# Mus musculus S100a14 – Protein S100-A14

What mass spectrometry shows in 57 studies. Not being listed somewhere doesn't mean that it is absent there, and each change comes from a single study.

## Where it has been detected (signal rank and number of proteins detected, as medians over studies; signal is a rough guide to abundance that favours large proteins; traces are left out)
saliva  #120 of 2700 (1 study)
trachea  #250 of 1300 (1 study)
paw skin  #720 of 6900 (2 studies, 640 to 790)
skin  #460 of 2600 (4 studies, 360 to 1100)
cornea  #270 of 880 (1 study)
cornea (Mus musculus with Homo sapiens)  #290 of 830 (1 study)
intestinal epithelial cells  #900 of 7300 (1 study)
stomach  #980 of 7700 (3 studies, 810 to 2100)
rod photoreceptors  #400 of 1100 (1 study)
back skin  #740 of 3600 (1 study)
tear fluid  #460 of 1300 (2 studies, 260 to 660)
colon epithelium (Mus musculus with Citrobacter rodentium)  #1000 of 6300 (1 study)
small cell lung cancer cells  #1100 of 5700 (1 study)
cone photoreceptors  #570 of 1100 (1 study)
large intestine  #1500 of 7300 (1 study)
distal colon  #1500 of 6000 (1 study)
colon  #1300 of 4800 (7 studies, 590 to 2200)
back skin dermis  #870 of 1900 (1 study)
forepaw  #1200 of 3500 (1 study)
colon epithelial cells  #1500 of 4700 (5 studies, 560 to 2300)
ear dermis  #980 of 2000 (1 study)
pancreatic cancer organoids  #1800 of 5100 (1 study)
intestinal crypts  #1600 of 3800 (2 studies, 1300 to 1900)
thymus  #3300 of 7900 (2 studies, 3100 to 3400)
glomerulus  #2400 of 4300 (2 studies, 680 to 4200)
intestinal organoids  #2300 of 3600 (2 studies, 1800 to 2800)
lung  #3500 of 7400 (2 studies, 2800 to 4100)
astrocytes  #3200 of 6100 (1 study)
microglia  #3700 of 8000 (2 studies, 3000 to 4400)
proximal colon  #3200 of 5900 (1 study)
T cells  #2700 of 4000 (1 study)
pancreatic cancer cells  #4600 of 7100 (1 study)
intestine  #5100 of 7800 (2 studies, 5100 to 5200)

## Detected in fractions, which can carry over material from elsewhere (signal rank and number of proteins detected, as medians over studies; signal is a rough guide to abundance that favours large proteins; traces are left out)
TKE2 cells, extracellular vesicles  #140 of 1200 (1 study)

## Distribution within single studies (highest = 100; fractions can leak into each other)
stomach 100, large intestine 36
paw skin 100
fractions of 4T1 cells: large extracellular vesicles 100, 2800 g pellet 64, small extracellular vesicles 52, motile vesicles 30, down to blebbisomes 14

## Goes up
isolated colonic epithelial cells of mice | epithelial Dhps deletion vs floxed control, both infected with Citrobacter rodentium | 2.2x (n=3)
distal colon of mice | treated vs untreated | 1.5x (n=8)
lung tissue of mice | bleomycin-induced fibrosis at day 28 vs healthy day 0 | 2.7x (n=4)
proximal colon of mice | treated vs untreated | 2.6x (n=8)

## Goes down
splenic B cells from Cd23-cre mice activated for 24 h on CD40L-expressing feeder cells with IL-4 | Eif4a1 knockout vs wild type | 5.4x (n=3)
membrane fraction of bone marrow cells from INR leukemic mice cultured ex vivo | methyl beta-cyclodextrin (24 h) vs vehicle | 1.9x (n=3)
mini-gut organoids grown from mouse Lgr5+ intestinal stem cells in Matrigel | differentiated enterocyte-like state (Wnt inhibition with IWP-2) vs crypt-like state (Wnt stimulation with CHIR99021) | 2.2x (n=3)
mini-gut organoids grown in Matrigel from mouse Lgr5+ intestinal stem cells | differentiated (Wnt inhibition, IWP-2) vs crypt-like (Wnt stimulation, CHIR99021) | 2.2x (n=3)
matrix vesicles isolated from extracellular matrix of MC3T3-E1 mouse osteoblast cultures | day 21 vs day 7 of osteogenic differentiation | 1.4x (n=3)
back skin of adult mice | zileuton vs vehicle gel, both with imiquimod | 1.8x (n=6)
tears of adult female mice | corneal abrasion (18 h) vs basal, in Pax6+/+ mice | 1.6x (n=5)
tear fluid of C57BL/6 mice | female vs male, in aged mice | 1.5x (n=9)

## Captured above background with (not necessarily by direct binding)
BiCAP GFP-trap pull-downs of FAM134B1-Venus fragment complexes from C2C12 myotubes | FAM134B1/FAM134B2 complex pull-down vs uninduced control | 2.2x (n=4)

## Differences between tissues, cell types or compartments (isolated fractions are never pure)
extracellular vesicles from mouse 4T1 breast cancer cells | MoVes vs small EVs | 1.5x lower (n=3)
extracellular vesicles from mouse 4T1 breast cancer cells | MoVes vs large EVs | 3.9x lower (n=3)
Salmonella-infected cecal mucosa of adult C57BL/6 mice, laser-capture microdissected, day 3 after infection | FnBPA5-positive vs FnBPA5-negative regions | 7.2x lower (n=4)
Mus musculus | cTECs vs mTECs | 2.9x lower (n=3)
Mus musculus | distal vs proximal colon epithelium | 9x higher (n=4)